Lmo4 – LIM domain transcription factor LMO4, Mus musculus

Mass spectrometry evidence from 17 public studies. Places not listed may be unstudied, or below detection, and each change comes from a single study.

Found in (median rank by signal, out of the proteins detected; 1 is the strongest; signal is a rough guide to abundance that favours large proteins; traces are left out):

- neural progenitor cells; rank 2700 of 6300 (1 study)
- glomerulus; rank 2800 of 6300 (1 study)
- somites; rank 3800 of 7500 (1 study)
- posterior presomitic mesoderm; rank 3900 of 7400 (1 study)
- anterior presomitic mesoderm; rank 4000 of 7500 (1 study)
- ovary; rank 4800 of 7900 (1 study)
- primary neurons; rank 5200 of 9200 (1 study)
- thymus; rank 4900 of 7900 (2 studies, 4700 to 5100)
- cerebral cortex; rank 4700 of 6800 (1 study)
- spinal cord stem cell cultures; rank 5300 of 7700 (1 study)
- thoracic aorta; rank 5400 of 7900 (1 study)

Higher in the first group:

- CD3/CD28 stimulation for 48 h vs not stimulated, Foxk1 knockout [CD8+ T cells from wild-type mice]: 1.6x (n=4)
- 120 h vs 0 h [mouse embryonic stem cell-derived gastruloids]: quantified only in 120 h (n=3)
- LPS (24 h) vs untreated, in Kdm5b knockout cells [immortalized adult-derived mouse microglial (IMG) cells]: 1.9x (n=3)

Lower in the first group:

- 4 weeks vs 1 week of age [brain of C57BL/6J mice]: 2.3x (n=9)
- 200 nM halofuginone (5 h) vs untreated, in eIF2α A/A cells [mouse embryonic fibroblasts with non-phosphorylatable eIF2α (S51A, A/A)]: 1.4x (n=2)
- Elp3 knockout vs control, both with 50 nM rapamycin [mouse EPP2 pancreatic cancer cells with doxycycline-induced Cas9]: 1.6x (n=5)
- hypoxia vs normoxia, wild type [murine T cells]: 1.9x (n=4)

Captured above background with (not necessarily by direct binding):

- biotin-labelled p300 proximity pull-down vs no-biotin control [streptavidin pull-downs from mouse gastruloids expressing a p300 proximity-labelling fusion]: quantified only in Plus biotin (n=3)